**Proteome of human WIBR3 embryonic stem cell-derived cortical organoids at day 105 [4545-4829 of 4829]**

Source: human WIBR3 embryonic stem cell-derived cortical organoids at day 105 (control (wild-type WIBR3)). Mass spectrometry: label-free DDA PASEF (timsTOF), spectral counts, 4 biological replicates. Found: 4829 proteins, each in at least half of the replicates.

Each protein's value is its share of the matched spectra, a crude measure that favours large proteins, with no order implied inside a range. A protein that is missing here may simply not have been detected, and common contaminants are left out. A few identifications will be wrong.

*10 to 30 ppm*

| gene | name |
| --- | --- |
| AATF | Protein AATF |
| ABCA3 | Phospholipid-transporting ATPase ABCA3 |
| ABCC1 | Multidrug resistance-associated protein 1 |
| ACBD6 | Acyl-CoA-binding domain-containing protein 6 |
| ACVR2A | Activin receptor type-2A |
| ADGRV1 | Adhesion G-protein coupled receptor V1 |
| ALG11 | GDP-Man:Man(3)GlcNAc(2)-PP-Dol alpha-1,2-mannosyltransferase |
| ALKBH5 | RNA demethylase ALKBH5 |
| AMFR | E3 ubiquitin-protein ligase AMFR |
| ANKIB1 | Ankyrin repeat and IBR domain-containing protein 1 |
| ANKLE2 | Ankyrin repeat and LEM domain-containing protein 2 |
| ANKRD28 | Serine/threonine-protein phosphatase 6 regulatory ankyrin repeat subunit A |
| ANKRD50 | Ankyrin repeat domain-containing protein 50 |
| APBA2 | Amyloid-beta A4 precursor protein-binding family A member 2 |
| APC2 | Adenomatous polyposis coli protein 2 |
| ARGLU1 | Arginine and glutamate-rich protein 1 |
| ARHGEF40 | Rho guanine nucleotide exchange factor 40 |
| ARPC5L | Actin-related protein 2/3 complex subunit 5-like protein |
| ASCC3 | Activating signal cointegrator 1 complex subunit 3 |
| ATG2B | Autophagy-related protein 2 homolog B |
| AUH | Methylglutaconyl-CoA hydratase, mitochondrial |
| AVL9 | Late secretory pathway protein AVL9 homolog |
| BAZ2A | Bromodomain adjacent to zinc finger domain protein 2A |
| BBS5 | BBSome complex member BBS5 |
| BBS9 | Protein PTHB1 |
| BLOC1S4 | Biogenesis of lysosome-related organelles complex 1 subunit 4 |
| BLTP3A | Bridge-like lipid transfer protein family member 3A |
| BORCS7 | BLOC-1-related complex subunit 7 |
| BRAF | Serine/threonine-protein kinase B-raf |
| BRD8 | Bromodomain-containing protein 8 |
| BSDC1 | BSD domain-containing protein 1 |
| BSN | Protein bassoon |
| CA12 | Carbonic anhydrase 12 |
| CCDC91 | Coiled-coil domain-containing protein 91 |
| CD36 | Platelet glycoprotein 4 |
| CDC23 | Cell division cycle protein 23 homolog |
| CDK13 | Cyclin-dependent kinase 13 |
| CELF5 | CUGBP Elav-like family member 5 |
| CHD2 | Chromodomain-helicase-DNA-binding protein 2 |
| CHDH | Choline dehydrogenase, mitochondrial |
| CHN2 | Beta-chimaerin |
| CIZ1 | Cip1-interacting zinc finger protein |
| CLDND1 | Claudin domain-containing protein 1 |
| CLSTN3 | Calsyntenin-3 |
| CLVS1 | Clavesin-1 |
| CNOT11 | CCR4-NOT transcription complex subunit 11 |
| CNOT4 | CCR4-NOT transcription complex subunit 4 |
| COL3A1 | Collagen alpha-1(III) chain |
| COMMD5 | COMM domain-containing protein 5 |
| COMMD7 | COMM domain-containing protein 7 |
| COQ5 | 2-methoxy-6-polyprenyl-1,4-benzoquinol methylase, mitochondrial |
| COX6B1 | Cytochrome c oxidase subunit 6B1 |
| CRTAP | Cartilage-associated protein |
| CRYAA | Alpha-crystallin A chain |
| CTU2 | Cytoplasmic tRNA 2-thiolation protein 2 |
| CYB5R2 | NADH-cytochrome b5 reductase 2 |
| CYBC1 | Cytochrome b-245 chaperone 1 |
| CYP20A1 | Cytochrome P450 20A1 |
| DAGLB | Diacylglycerol lipase-beta |
| DCUN1D5 | DCN1-like protein 5 |
| DENND2B | DENN domain-containing protein 2B |
| DENND4C | DENN domain-containing protein 4C |
| DENND5A | DENN domain-containing protein 5A |
| DERL1 | Derlin-1 |
| DHRS13 | Dehydrogenase/reductase SDR family member 13 |
| DHRSX | Polyprenol dehydrogenase |
| DIRAS2 | GTP-binding protein Di-Ras2 |
| DMAC2L | ATP synthase subunit s, mitochondrial |
| DNAJC30 | DnaJ homolog subfamily C member 30, mitochondrial |
| DOCK6 | Dedicator of cytokinesis protein 6 |
| DR1 | Protein Dr1 |
| EBAG9 | Receptor-binding cancer antigen expressed on SiSo cells |
| EED | Polycomb protein EED |
| EIF2AK4 | eIF-2-alpha kinase GCN2 |
| ELOA | Elongin-A |
| EVI5 | Ecotropic viral integration site 5 protein homolog |
| EXOSC6 | Exosome complex component MTR3 |
| FAM118B | Protein FAM118B |
| FAT1 | Protocadherin Fat 1 |
| FAT3 | Protocadherin Fat 3 |
| FBXO30 | F-box only protein 30 |
| FER | Tyrosine-protein kinase Fer |
| FEZ1 | Fasciculation and elongation protein zeta-1 |
| FGF2 | Fibroblast growth factor 2 |
| FKBP9 | Peptidyl-prolyl cis-trans isomerase FKBP9 |
| FLYWCH2 | FLYWCH family member 2 |
| FTSJ3 | pre-rRNA 2'-O-ribose RNA methyltransferase FTSJ3 |
| GABBR1 | Gamma-aminobutyric acid type B receptor subunit 1 |
| GAS7 | Growth arrest-specific protein 7 |
| GCC1 | GRIP and coiled-coil domain-containing protein 1 |
| GCLM | Glutamate--cysteine ligase regulatory subunit |
| GDAP2 | Ganglioside-induced differentiation-associated protein 2 |
| GFOD1 | Glucose-fructose oxidoreductase domain-containing protein 1 |
| GGA2 | ADP-ribosylation factor-binding protein GGA2 |
| GGACT | Gamma-glutamylaminecyclotransferase |
| GINS3 | DNA replication complex GINS protein PSF3 |
| GLUD2 | Glutamate dehydrogenase 2, mitochondrial |
| GNB5 | Guanine nucleotide-binding protein subunit beta-5 |
| GPC3 | Glypican-3 |
| GPC6 | Glypican-6 |
| GPNMB | Transmembrane glycoprotein NMB |
| GTF2E1 | General transcription factor IIE subunit 1 |
| GYG2 | Glycogenin-2 |
| H2BC26 | Histone H2B type 3-B |
| HAUS8 | HAUS augmin-like complex subunit 8 |
| HCCS | Holocytochrome c-type synthase |
| HEATR1 | HEAT repeat-containing protein 1 |
| HERC1 | Probable E3 ubiquitin-protein ligase HERC1 |
| IDS | Iduronate 2-sulfatase |
| IFT172 | Intraflagellar transport protein 172 homolog |
| IFT52 | Intraflagellar transport protein 52 homolog |
| IRF3 | Interferon regulatory factor 3 |
| KBTBD4 | Kelch repeat and BTB domain-containing protein 4 |
| KCTD21 | BTB/POZ domain-containing protein KCTD21 |
| KDM5B | Lysine-specific demethylase 5B |
| KDM5C | Lysine-specific demethylase 5C |
| KIAA0930 | Uncharacterized protein KIAA0930 |
| KIAA1143 | Uncharacterized protein KIAA1143 |
| KIAA1549 | UPF0606 protein KIAA1549 |
| KIFC1 | Kinesin-like protein KIFC1 |
| KRI1 | Protein KRI1 homolog |
| LAMB1 | Laminin subunit beta-1 |
| LCMT2 | tRNA wybutosine-synthesizing protein 4 |
| LGALS7 | Galectin-7 |
| LINGO1 | Leucine-rich repeat and immunoglobulin-like domain-containing nogo receptor-interacting protein 1 |
| LOXHD1 | Lipoxygenase homology domain-containing protein 1 |
| LPCAT2 | Lysophosphatidylcholine acyltransferase 2 |
| LPGAT1 | Acyl-CoA:lysophosphatidylglycerol acyltransferase 1 |
| LRATD2 | Protein LRATD2 |
| LRCH4 | Leucine-rich repeat and calponin homology domain-containing protein 4 |
| LRRC41 | Leucine-rich repeat-containing protein 41 |
| LTN1 | E3 ubiquitin-protein ligase listerin |
| LUZP1 | Leucine zipper protein 1 |
| LYSMD1 | LysM and putative peptidoglycan-binding domain-containing protein 1 |
| LYZ | Lysozyme C |
| MAGI3 | Membrane-associated guanylate kinase, WW and PDZ domain-containing protein 3 |
| MEMO1 | Protein MEMO1 |
| METTL5 | rRNA N(6)-adenosine-methyltransferase METTL5 |
| MKI67 | Proliferation marker protein Ki-67 |
| MKRN2 | E3 ubiquitin-protein ligase makorin-2 |
| MOB3A | MOB kinase activator 3A |
| MRPL15 | Large ribosomal subunit protein uL15m |
| MRPL28 | Large ribosomal subunit protein bL28m |
| MRPL47 | Large ribosomal subunit protein uL29m |
| MRPS15 | Small ribosomal subunit protein uS15m |
| MRPS5 | Small ribosomal subunit protein uS5m |
| MSRB2 | Methionine-R-sulfoxide reductase B2, mitochondrial |
| MTARC2 | Mitochondrial amidoxime reducing component 2 |
| MTMR3 | Phosphatidylinositol-3,5-bisphosphate 3-phosphatase MTMR3 |
| MTRES1 | Mitochondrial transcription rescue factor 1 |
| MYH4 | Myosin-4 |
| NAF1 | H/ACA ribonucleoprotein complex non-core subunit NAF1 |
| NAV2 | Neuron navigator 2 |
| NCAPG | Condensin complex subunit 3 |
| NCOA7 | Nuclear receptor coactivator 7 |
| NDEL1 | Nuclear distribution protein nudE-like 1 |
| NDUFAF1 | Complex I intermediate-associated protein 30, mitochondrial |
| NKIRAS1 | NF-kappa-B inhibitor-interacting Ras-like protein 1 |
| NKRF | NF-kappa-B-repressing factor |
| NLGN3 | Neuroligin-3 |
| NOTCH2 | Neurogenic locus notch homolog protein 2 |
| NSMCE1 | Non-structural maintenance of chromosomes element 1 homolog |
| NUBP1 | Cytosolic Fe-S cluster assembly factor NUBP1 |
| NUDT2 | Bis(5'-nucleosyl)-tetraphosphatase [asymmetrical] |
| NUSAP1 | Nucleolar and spindle-associated protein 1 |
| OCIAD2 | OCIA domain-containing protein 2 |
| ORC2 | Origin recognition complex subunit 2 |
| ORC4 | Origin recognition complex subunit 4 |
| P2RX4 | P2X purinoceptor 4 |
| P4HTM | Transmembrane prolyl 4-hydroxylase |
| PACS2 | Phosphofurin acidic cluster sorting protein 2 |
| PATL1 | Protein PAT1 homolog 1 |
| PATZ1 | POZ-, AT hook-, and zinc finger-containing protein 1 |
| PCDH7 | Protocadherin-7 |
| PCNT | Pericentrin |
| PDK2 | [Pyruvate dehydrogenase (acetyl-transferring)] kinase isozyme 2, mitochondrial |
| PDLIM7 | PDZ and LIM domain protein 7 |
| PEX12 | Peroxisome assembly protein 12 |
| PFKFB4 | 6-phosphofructo-2-kinase/fructose-2,6-bisphosphatase 4 |
| PHC1 | Polyhomeotic-like protein 1 |
| PHEX | Phosphate-regulating neutral endopeptidase PHEX |
| PICK1 | PRKCA-binding protein |
| PIK3C2B | Phosphatidylinositol 4-phosphate 3-kinase C2 domain-containing subunit beta |
| PLCL2 | Inactive phospholipase C-like protein 2 |
| PLP1 | Myelin proteolipid protein |
| PLPPR1 | Phospholipid phosphatase-related protein type 1 |
| PLS1 | Plastin-1 |
| PLXNA4 | Plexin-A4 |
| PMF1 | Polyamine-modulated factor 1 |
| POLR3A | DNA-directed RNA polymerase III subunit RPC1 |
| PPFIBP1 | Liprin-beta-1 |
| PPP1R12C | Protein phosphatase 1 regulatory subunit 12C |
| PRKAA2 | 5'-AMP-activated protein kinase catalytic subunit alpha-2 |
| PRUNE2 | Protein prune homolog 2 |
| PRXL2B | Prostamide/prostaglandin F synthase |
| PTK2B | Protein-tyrosine kinase 2-beta |
| PTPRG | Receptor-type tyrosine-protein phosphatase gamma |
| PUM2 | Pumilio homolog 2 |
| QTRT2 | Queuine tRNA-ribosyltransferase accessory subunit 2 |
| RAB11FIP5 | Rab11 family-interacting protein 5 |
| RARS2 | Probable arginine--tRNA ligase, mitochondrial |
| RBM27 | RNA-binding protein 27 |
| RBM33 | RNA-binding protein 33 |
| RBM7 | RNA-binding protein 7 |
| RCOR3 | REST corepressor 3 |
| REM2 | GTP-binding protein REM 2 |
| RGS12 | Regulator of G-protein signaling 12 |
| RHOC | Rho-related GTP-binding protein RhoC |
| RIPK1 | Receptor-interacting serine/threonine-protein kinase 1 |
| RPF2 | Ribosome production factor 2 homolog |
| RPP40 | Ribonuclease P protein subunit p40 |
| RRP9 | U3 small nucleolar RNA-interacting protein 2 |
| RRS1 | Ribosome biogenesis regulatory protein homolog |
| RWDD4 | RWD domain-containing protein 4 |
| SAP30BP | SAP30-binding protein |
| SARDH | Sarcosine dehydrogenase, mitochondrial |
| SCAPER | S phase cyclin A-associated protein in the endoplasmic reticulum |
| SCML2 | Sex comb on midleg-like protein 2 |
| SCOC | Short coiled-coil protein |
| SEC61A2 | Protein transport protein Sec61 subunit alpha isoform 2 |
| SERPINI1 | Neuroserpin |
| SETD1A | Histone-lysine N-methyltransferase SETD1A |
| SEZ6L | Seizure 6-like protein |
| SLC12A9 | Solute carrier family 12 member 9 |
| SLC1A4 | Neutral amino acid transporter A |
| SLC25A15 | Mitochondrial ornithine transporter 1 |
| SLC35A4 | SLC35A4 upstream open reading frame protein |
| SLC4A7 | Sodium bicarbonate cotransporter 3 |
| SMAD3 | Mothers against decapentaplegic homolog 3 |
| SPG11 | Spatacsin |
| SPIRE1 | Protein spire homolog 1 |
| SPNS1 | Protein spinster homolog 1 |
| SPPL2B | Signal peptide peptidase-like 2B |
| SPR | Sepiapterin reductase |
| SPTLC2 | Serine palmitoyltransferase 2 |
| SRA1 | Steroid receptor RNA activator 1 |
| SRBD1 | S1 RNA-binding domain-containing protein 1 |
| SRPK1 | SRSF protein kinase 1 |
| SSU72 | RNA polymerase II subunit A C-terminal domain phosphatase SSU72 |
| STAT5A | Signal transducer and activator of transcription 5A |
| STK32C | Serine/threonine-protein kinase 32C |
| STXBP5 | Syntaxin-binding protein 5 |
| SYNGR2 | Synaptogyrin-2 |
| SYT11 | Synaptotagmin-11 |
| TADA3 | Transcriptional adapter 3 |
| TBC1D23 | TBC1 domain family member 23 |
| TBCK | TBC domain-containing protein kinase-like protein |
| TDRKH | Tudor and KH domain-containing protein |
| TGFBRAP1 | Transforming growth factor-beta receptor-associated protein 1 |
| THOC7 | THO complex subunit 7 |
| TIMMDC1 | Complex I assembly factor TIMMDC1, mitochondrial |
| TMEM38B | Trimeric intracellular cation channel type B |
| TMTC4 | Protein O-mannosyl-transferase TMTC4 |
| TMUB1 | Transmembrane and ubiquitin-like domain-containing protein 1 |
| TNRC6B | Trinucleotide repeat-containing gene 6B protein |
| TRAPPC10 | Trafficking protein particle complex subunit 10 |
| TRAPPC9 | Trafficking protein particle complex subunit 9 |
| TRIM32 | E3 ubiquitin-protein ligase TRIM32 |
| TRIOBP | TRIO and F-actin-binding protein |
| TRMT61A | tRNA (adenine(58)-N(1))-methyltransferase catalytic subunit TRMT61A |
| TSEN34 | tRNA-splicing endonuclease subunit Sen34 |
| TTC3 | E3 ubiquitin-protein ligase TTC3 |
| UBE2L6 | Ubiquitin/ISG15-conjugating enzyme E2 L6 |
| UBR7 | Putative E3 ubiquitin-protein ligase UBR7 |
| UBTD2 | Ubiquitin domain-containing protein 2 |
| UCK2 | Uridine-cytidine kinase 2 |
| VAMP1 | Vesicle-associated membrane protein 1 |
| VPS41 | Vacuolar protein sorting-associated protein 41 homolog |
| WASHC3 | WASH complex subunit 3 |
| WDR3 | WD repeat-containing protein 3 |
| WRAP53 | Telomerase Cajal body protein 1 |
| YBX2 | Y-box-binding protein 2 |
| YEATS4 | YEATS domain-containing protein 4 |
| YIPF3 | Protein YIPF3 |
| ZER1 | Protein zer-1 homolog |
| ZFYVE26 | Zinc finger FYVE domain-containing protein 26 |
| ZFYVE27 | Protrudin |
| ZHX2 | Zinc fingers and homeoboxes protein 2 |
| ZMAT2 | Zinc finger matrin-type protein 2 |
| ZMIZ1 | Zinc finger MIZ domain-containing protein 1 |
| ZMYM2 | Zinc finger MYM-type protein 2 |
| ZNF385A | Zinc finger protein 385A |
| ZNF516 | Zinc finger protein 516 |
| ZNFX1 | NFX1-type zinc finger-containing protein 1 |
| ZSCAN18 | Zinc finger and SCAN domain-containing protein 18 |